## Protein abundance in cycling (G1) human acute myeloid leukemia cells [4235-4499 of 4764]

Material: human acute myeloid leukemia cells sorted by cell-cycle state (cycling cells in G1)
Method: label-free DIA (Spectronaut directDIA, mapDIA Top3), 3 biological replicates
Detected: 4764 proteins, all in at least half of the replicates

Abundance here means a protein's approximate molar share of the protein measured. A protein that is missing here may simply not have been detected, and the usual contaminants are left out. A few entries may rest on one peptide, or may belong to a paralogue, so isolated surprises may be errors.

PPP6R2 (Serine/threonine-protein phosphatase 6 regulatory subunit 2): 7.5 ppm; CYTH1 (Cytohesin-1): 7.5 ppm; PHF23 (PHD finger protein 23): 7.5 ppm; EXOSC1 (Exosome complex component CSL4): 7.5 ppm; HAUS4 (HAUS augmin-like complex subunit 4): 7.5 ppm; GOLPH3L (Golgi phosphoprotein 3-like): 7.4 ppm; MTF2 (Metal-response element-binding transcription factor 2): 7.4 ppm; AGPAT3 (1-acyl-sn-glycerol-3-phosphate acyltransferase gamma): 7.4 ppm; RAPGEF6 (Rap guanine nucleotide exchange factor 6): 7.4 ppm; TUT1 (Speckle targeted PIP5K1A-regulated poly(A) polymerase): 7.4 ppm; ZNF385A (Zinc finger protein 385A): 7.4 ppm; ZNF24 (Zinc finger protein 24): 7.4 ppm; MAP3K4 (Mitogen-activated protein kinase kinase kinase 4): 7.4 ppm; INIP (SOSS complex subunit C): 7.3 ppm; MORC2 (ATPase MORC2): 7.3 ppm.
CHAF1A (Chromatin assembly factor 1 subunit A): 7.3 ppm; UTP3 (Something about silencing protein 10): 7.3 ppm; SULT1B1 (Sulfotransferase 1B1): 7.3 ppm; ECHDC3 (Enoyl-CoA hydratase domain-containing protein 3, mitochondrial): 7.3 ppm; RANBP9 (Ran-binding protein 9): 7.3 ppm; MRPL52 (Large ribosomal subunit protein mL52): 7.3 ppm; FDX2 (Ferredoxin-2, mitochondrial): 7.3 ppm; TBC1D1 (TBC1 domain family member 1): 7.3 ppm; RPL26L1 (Ribosomal protein uL24-like): 7.2 ppm; SIGIRR (Single Ig IL-1-related receptor): 7.2 ppm; DHX33 (ATP-dependent RNA helicase DHX33): 7.2 ppm; LRCH1 (Leucine-rich repeat and calponin homology domain-containing protein 1): 7.2 ppm; TNKS1BP1 (182 kDa tankyrase-1-binding protein): 7.2 ppm; RCE1 (CAAX prenyl protease 2): 7.2 ppm; FBXW9 (F-box/WD repeat-containing protein 9): 7.2 ppm.
APTX (Aprataxin): 7.2 ppm; ZBTB21 (Zinc finger and BTB domain-containing protein 21): 7.1 ppm; MTHFSD (Methenyltetrahydrofolate synthase domain-containing protein): 7.1 ppm; UTP25 (U3 small nucleolar RNA-associated protein 25 homolog): 7.1 ppm; TMEM177 (Transmembrane protein 177): 7.1 ppm; CLIP1 (CAP-Gly domain-containing linker protein 1): 7.1 ppm; XPNPEP3 (Xaa-Pro aminopeptidase 3): 7.1 ppm; MAPK8 (Mitogen-activated protein kinase 8): 7.1 ppm; SETD3 (Actin-histidine N-methyltransferase): 7.1 ppm; GLIPR2 (Golgi-associated plant pathogenesis-related protein 1): 7.1 ppm; UXT (Protein UXT): 7.1 ppm; DNAJC5 (DnaJ homolog subfamily C member 5): 7 ppm; NVL (Nuclear valosin-containing protein-like): 7 ppm; FARS2 (Phenylalanine--tRNA ligase, mitochondrial): 7 ppm; GDAP2 (Ganglioside-induced differentiation-associated protein 2): 7 ppm.
ARFIP2 (Arfaptin-2): 7 ppm; CLU (Clusterin): 7 ppm; TLR2 (Toll-like receptor 2): 7 ppm; ZNRF2 (E3 ubiquitin-protein ligase ZNRF2): 7 ppm; DNTTIP1 (Deoxynucleotidyltransferase terminal-interacting protein 1): 7 ppm; DPY19L1 (Protein C-mannosyl-transferase DPY19L1): 7 ppm; NOSIP (Nitric oxide synthase-interacting protein): 7 ppm; SVIP (Small VCP/p97-interacting protein): 7 ppm; LPIN1 (Phosphatidate phosphatase LPIN1): 7 ppm; KXD1 (KxDL motif-containing protein 1): 7 ppm; CTNNA1 (Catenin alpha-1): 6.9 ppm; DPH5 (Diphthine methyl ester synthase): 6.9 ppm; RPP40 (Ribonuclease P protein subunit p40): 6.9 ppm; TMEM128 (Transmembrane protein 128): 6.8 ppm; PRORP (Mitochondrial ribonuclease P catalytic subunit): 6.8 ppm.
KIAA2013 (Uncharacterized protein KIAA2013): 6.8 ppm; BSCL2 (Seipin): 6.8 ppm; NAGLU (Alpha-N-acetylglucosaminidase): 6.8 ppm; ACCS (1-aminocyclopropane-1-carboxylate synthase-like protein 1): 6.8 ppm; ACTR5 (Actin-related protein 5): 6.8 ppm; MED14 (Mediator of RNA polymerase II transcription subunit 14): 6.8 ppm; WWP2 (NEDD4-like E3 ubiquitin-protein ligase WWP2): 6.7 ppm; NF1 (Neurofibromin): 6.7 ppm; RIPK3 (Receptor-interacting serine/threonine-protein kinase 3): 6.7 ppm; AP5B1 (AP-5 complex subunit beta-1): 6.7 ppm; TOP3A (DNA topoisomerase 3-alpha): 6.7 ppm; RPP25 (Ribonuclease P protein subunit p25): 6.7 ppm; CC2D1A (Coiled-coil and C2 domain-containing protein 1A): 6.7 ppm; CHMP7 (Charged multivesicular body protein 7): 6.7 ppm; CNNM3 (Metal transporter CNNM3): 6.7 ppm.
BLTP2 (Bridge-like lipid transfer protein family member 2): 6.7 ppm; MGAT1 (Alpha-1,3-mannosyl-glycoprotein 2-beta-N-acetylglucosaminyltransferase): 6.6 ppm; GINS1 (DNA replication complex GINS protein PSF1): 6.6 ppm; WDSUB1 (WD repeat, SAM and U-box domain-containing protein 1): 6.6 ppm; NSUN4 (5-cytosine rRNA methyltransferase NSUN4): 6.6 ppm; TRAPPC8 (Trafficking protein particle complex subunit 8): 6.6 ppm; RBM6 (RNA-binding protein 6): 6.6 ppm; ITPRIP (Inositol 1,4,5-trisphosphate receptor-interacting protein): 6.6 ppm; SDE2 (Splicing regulator SDE2): 6.6 ppm; BAZ1A (Bromodomain adjacent to zinc finger domain protein 1A): 6.6 ppm; RIPK2 (Receptor-interacting serine/threonine-protein kinase 2): 6.6 ppm; CDK13 (Cyclin-dependent kinase 13): 6.6 ppm; BOLA1 (BolA-like protein 1): 6.5 ppm; UBE2J1 (Ubiquitin-conjugating enzyme E2 J1): 6.5 ppm; TRANK1 (TPR and ankyrin repeat-containing protein 1): 6.5 ppm.
WARS2 (Tryptophan--tRNA ligase, mitochondrial): 6.5 ppm; GRK6 (G protein-coupled receptor kinase 6): 6.5 ppm; NAA40 (N-alpha-acetyltransferase 40): 6.5 ppm; C15orf40 (UPF0235 protein C15orf40): 6.5 ppm; C3orf38 (Uncharacterized protein C3orf38): 6.5 ppm; CAMLG (Guided entry of tail-anchored proteins factor CAMLG): 6.5 ppm; MED24 (Mediator of RNA polymerase II transcription subunit 24): 6.5 ppm; NUDT6 (Nucleoside diphosphate-linked moiety X motif 6): 6.5 ppm; GPAT3 (Glycerol-3-phosphate acyltransferase 3): 6.5 ppm; FMR1 (Fragile X messenger ribonucleoprotein 1): 6.4 ppm; MSRB2 (Methionine-R-sulfoxide reductase B2, mitochondrial): 6.4 ppm; SLC9A7 (Sodium/hydrogen exchanger 7): 6.4 ppm; KIF2C (Kinesin-like protein KIF2C): 6.4 ppm; PGPEP1 (Pyroglutamyl-peptidase 1): 6.3 ppm; ANKZF1 (tRNA endonuclease ANKZF1): 6.3 ppm.
EIF4E3 (Eukaryotic translation initiation factor 4E type 3): 6.3 ppm; MOCS3 (Adenylyltransferase and sulfurtransferase MOCS3): 6.3 ppm; PASK (PAS domain-containing serine/threonine-protein kinase): 6.3 ppm; NUDT8 (Mitochondrial coenzyme A diphosphatase NUDT8): 6.3 ppm; DYNLT1 (Dynein light chain Tctex-type 1): 6.3 ppm; INPP4A (Inositol polyphosphate-4-phosphatase type I A): 6.3 ppm; ADAM17 (Disintegrin and metalloproteinase domain-containing protein 17): 6.3 ppm; ICAM1 (Intercellular adhesion molecule 1): 6.3 ppm; ODF2 (Outer dense fiber protein 2): 6.3 ppm; GPSM3 (G-protein-signaling modulator 3): 6.2 ppm; CDKN2C (Cyclin-dependent kinase 4 inhibitor C): 6.2 ppm; SIRT1 (NAD-dependent protein deacetylase sirtuin-1): 6.2 ppm; MROH1 (Maestro heat-like repeat-containing protein family member 1): 6.2 ppm; INO80E (INO80 complex subunit E): 6.2 ppm; MRM1 (rRNA methyltransferase 1, mitochondrial): 6.1 ppm.
ESF1 (ESF1 homolog): 6.1 ppm; STAG1 (Cohesin subunit SA-1): 6.1 ppm; TNS1 (Tensin-1): 6.1 ppm; OPTN (Optineurin): 6.1 ppm; TBC1D10A (TBC1 domain family member 10A): 6.1 ppm; GCHFR (GTP cyclohydrolase 1 feedback regulatory protein): 6.1 ppm; CLK3 (Dual specificity protein kinase CLK3): 6.1 ppm; LRPAP1 (Alpha-2-macroglobulin receptor-associated protein): 6 ppm; KRIT1 (Krev interaction trapped protein 1): 6 ppm; LSM1 (U6 snRNA-associated Sm-like protein LSm1): 6 ppm; MED22 (Mediator of RNA polymerase II transcription subunit 22): 6 ppm; PLSCR1 (Phospholipid scramblase 1): 6 ppm; TOMM20 (Mitochondrial import receptor subunit TOM20 homolog): 6 ppm; OSBPL11 (Oxysterol-binding protein-related protein 11): 6 ppm; GINS4 (DNA replication complex GINS protein SLD5): 5.9 ppm.
CDC27 (Cell division cycle protein 27 homolog): 5.9 ppm; SENP1 (Sentrin-specific protease 1): 5.9 ppm; SLC33A1 (Acetyl-coenzyme A transporter 1): 5.9 ppm; WDR59 (GATOR2 complex protein WDR59): 5.9 ppm; SLMAP (Sarcolemmal membrane-associated protein): 5.9 ppm; ANAPC7 (Anaphase-promoting complex subunit 7): 5.9 ppm; CEBPE (CCAAT/enhancer-binding protein epsilon): 5.9 ppm; STK3 (Serine/threonine-protein kinase 3): 5.9 ppm; ATP2B1 (Plasma membrane calcium-transporting ATPase 1): 5.9 ppm; HIRA (Protein HIRA): 5.9 ppm; PEX16 (Peroxisomal membrane protein PEX16): 5.9 ppm; SRC (Proto-oncogene tyrosine-protein kinase Src): 5.9 ppm; TRIM26 (Tripartite motif-containing protein 26): 5.8 ppm; SNX20 (Sorting nexin-20): 5.8 ppm; MCTP2 (Multiple C2 and transmembrane domain-containing protein 2): 5.8 ppm.
AKT2 (RAC-beta serine/threonine-protein kinase): 5.8 ppm; FAM76B (Protein FAM76B): 5.8 ppm; TNFAIP8 (Tumor necrosis factor alpha-induced protein 8): 5.8 ppm; RBM45 (RNA-binding protein 45): 5.8 ppm; TOR1B (Torsin-1B): 5.8 ppm; ICMT (Protein-S-isoprenylcysteine O-methyltransferase): 5.8 ppm; ITCH (E3 ubiquitin-protein ligase Itchy homolog): 5.8 ppm; MVK (Mevalonate kinase): 5.8 ppm; TIMMDC1 (Complex I assembly factor TIMMDC1, mitochondrial): 5.8 ppm; TRIO (Triple functional domain protein): 5.7 ppm; JCHAIN (Immunoglobulin J chain): 5.7 ppm; SEC11C (Signal peptidase complex catalytic subunit SEC11C): 5.7 ppm; CAPN7 (Calpain-7): 5.7 ppm; PRKAB1 (5'-AMP-activated protein kinase subunit beta-1): 5.6 ppm; HPS3 (BLOC-2 complex member HPS3): 5.6 ppm.
EPM2AIP1 (EPM2A-interacting protein 1): 5.6 ppm; NUDT9 (ADP-ribose pyrophosphatase, mitochondrial): 5.6 ppm; SYNJ2BP (Synaptojanin-2-binding protein): 5.6 ppm; RALBP1 (RalA-binding protein 1): 5.6 ppm; GPT2 (Alanine aminotransferase 2): 5.6 ppm; TARBP1 (tRNA (guanosine(18)-2'-O)-methyltransferase TARBP1): 5.6 ppm; SYF2 (Pre-mRNA-splicing factor SYF2): 5.5 ppm; DYNC1LI2 (Cytoplasmic dynein 1 light intermediate chain 2): 5.5 ppm; ZSCAN26 (Zinc finger and SCAN domain-containing protein 26): 5.5 ppm; LRRC41 (Leucine-rich repeat-containing protein 41): 5.5 ppm; MFN1 (Mitofusin-1): 5.5 ppm; TSC2 (Tuberin): 5.5 ppm; RPAP2 (Putative RNA polymerase II subunit B1 CTD phosphatase RPAP2): 5.5 ppm; NFATC1 (Nuclear factor of activated T-cells, cytoplasmic 1): 5.5 ppm; HAUS6 (HAUS augmin-like complex subunit 6): 5.5 ppm.
SMC6 (Structural maintenance of chromosomes protein 6): 5.5 ppm; TRAPPC13 (Trafficking protein particle complex subunit 13): 5.5 ppm; TXNL4A (Thioredoxin-like protein 4A): 5.4 ppm; KMT2D (Histone-lysine N-methyltransferase 2D): 5.4 ppm; PHC3 (Polyhomeotic-like protein 3): 5.4 ppm; SETMAR (Histone-lysine N-methyltransferase SETMAR): 5.4 ppm; POLR3E (DNA-directed RNA polymerase III subunit RPC5): 5.4 ppm; ANXA5 (Annexin A5): 5.4 ppm; USP40 (Ubiquitin carboxyl-terminal hydrolase 40): 5.4 ppm; COA7 (Cytochrome c oxidase assembly factor 7): 5.4 ppm; PPCDC (Phosphopantothenoylcysteine decarboxylase): 5.4 ppm; MRPL30 (Large ribosomal subunit protein uL30m): 5.4 ppm; SLC41A3 (Solute carrier family 41 member 3): 5.4 ppm; UXS1 (UDP-glucuronic acid decarboxylase 1): 5.3 ppm; SELENOO (Protein adenylyltransferase SelO, mitochondrial): 5.3 ppm.
GLE1 (mRNA export factor GLE1): 5.3 ppm; EFR3A (Protein EFR3 homolog A): 5.3 ppm; KTI12 (Protein KTI12 homolog): 5.2 ppm; COG1 (Conserved oligomeric Golgi complex subunit 1): 5.2 ppm; ANKS1A (Ankyrin repeat and SAM domain-containing protein 1A): 5.2 ppm; SLC1A4 (Neutral amino acid transporter A): 5.2 ppm; TRIP11 (Thyroid receptor-interacting protein 11): 5.2 ppm; TMEM161A (Transmembrane protein 161A): 5.2 ppm; APOBEC3B (DNA dC->dU-editing enzyme APOBEC-3B): 5.2 ppm; ANKLE2 (Ankyrin repeat and LEM domain-containing protein 2): 5.2 ppm; CABLES1 (CDK5 and ABL1 enzyme substrate 1): 5.1 ppm; MAEA (E3 ubiquitin-protein transferase MAEA): 5.1 ppm; GPHN (Gephyrin): 5.1 ppm; PRMT6 (Protein arginine N-methyltransferase 6): 5.1 ppm; GPR107 (Protein GPR107): 5.1 ppm.
HUS1 (Checkpoint protein HUS1): 5.1 ppm; ATG5 (Autophagy protein 5): 5.1 ppm; ABHD17B (Alpha/beta hydrolase domain-containing protein 17B): 5 ppm; METTL15 (12S rRNA N(4)-cytidine methyltransferase METTL15): 5 ppm; PRUNE1 (Exopolyphosphatase PRUNE1): 5 ppm; MAF1 (Repressor of RNA polymerase III transcription MAF1 homolog): 5 ppm; CCDC28A (Coiled-coil domain-containing protein 28A): 5 ppm; KRAS (GTPase KRas): 5 ppm; TASOR2 (Protein TASOR 2): 5 ppm; BCAP29 (B-cell receptor-associated protein 29): 5 ppm; ANAPC4 (Anaphase-promoting complex subunit 4): 5 ppm; ZNF362 (Zinc finger protein 362): 4.9 ppm; ERC1 (ELKS/Rab6-interacting/CAST family member 1): 4.9 ppm; FBXL12 (F-box/LRR-repeat protein 12): 4.9 ppm; ARID4B (AT-rich interactive domain-containing protein 4B): 4.9 ppm.
IRF2 (Interferon regulatory factor 2): 4.9 ppm; METTL5 (rRNA N(6)-adenosine-methyltransferase METTL5): 4.9 ppm; NCK2 (Cytoplasmic protein NCK2): 4.9 ppm; SRFBP1 (Serum response factor-binding protein 1): 4.9 ppm; SDCBP (Syntenin-1): 4.9 ppm; RABL2A/RABL2B (Rab-like protein 2A): 4.8 ppm; ELOVL1 (Very long chain fatty acid elongase 1): 4.8 ppm; ATP6V0A2 (V-type proton ATPase 116 kDa subunit a 2): 4.8 ppm; GSTCD (Glutathione S-transferase C-terminal domain-containing protein): 4.8 ppm; ARHGAP5 (Rho GTPase-activating protein 5): 4.7 ppm; UFSP2 (Ufm1-specific protease 2): 4.7 ppm; TTF2 (Transcription termination factor 2): 4.7 ppm; DIP2A (Disco-interacting protein 2 homolog A): 4.7 ppm; FPGS (Folylpolyglutamate synthase, mitochondrial): 4.7 ppm; RRM2B (Ribonucleoside-diphosphate reductase subunit M2 B): 4.7 ppm.
BET1L (BET1-like protein): 4.6 ppm; ESS2 (Splicing factor ESS-2 homolog): 4.6 ppm; TCF3 (Transcription factor E2-alpha): 4.6 ppm; HPS5 (BLOC-2 complex member HPS5): 4.6 ppm; NCDN (Neurochondrin): 4.6 ppm; GOLGA7 (Golgin subfamily A member 7): 4.6 ppm; PRR12 (Proline-rich protein 12): 4.6 ppm; TATDN3 (Deoxyribonuclease TATDN3): 4.5 ppm; STX6 (Syntaxin-6): 4.5 ppm; SGF29 (SAGA-associated factor 29): 4.5 ppm; HELZ (Probable helicase with zinc finger domain): 4.5 ppm; ZNF629 (Zinc finger protein 629): 4.5 ppm; MTRR (Methionine synthase reductase): 4.5 ppm; KDM5B (Lysine-specific demethylase 5B): 4.5 ppm; TGOLN2 (Trans-Golgi network integral membrane protein 2): 4.5 ppm.
N4BP1 (NEDD4-binding protein 1): 4.5 ppm; PLCL2 (Inactive phospholipase C-like protein 2): 4.5 ppm; FBXL20 (F-box/LRR-repeat protein 20): 4.5 ppm; MAP2K7 (Dual specificity mitogen-activated protein kinase kinase 7): 4.4 ppm; TXNDC9 (Thioredoxin domain-containing protein 9): 4.4 ppm; TRAF2 (TNF receptor-associated factor 2): 4.4 ppm; SLC43A1 (Large neutral amino acids transporter small subunit 3): 4.4 ppm; MGME1 (Mitochondrial genome maintenance exonuclease 1): 4.4 ppm; TAOK2 (Serine/threonine-protein kinase TAO2): 4.4 ppm; MTMR3 (Phosphatidylinositol-3,5-bisphosphate 3-phosphatase MTMR3): 4.4 ppm.